**TG 18:0_20:1_18:2**

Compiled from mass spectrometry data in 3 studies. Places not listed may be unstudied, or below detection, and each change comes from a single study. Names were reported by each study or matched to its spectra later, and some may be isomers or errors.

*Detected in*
adrenal gland (Mus musculus) | 1 study
eye (Mus musculus) | 1 study
kidney (Mus musculus) | 1 study
liver (Mus musculus) | 1 study
small intestine (Mus musculus) | 1 study
blood serum (Mus musculus) | 1 study
bone marrow myeloid cells (Mus musculus) | 1 study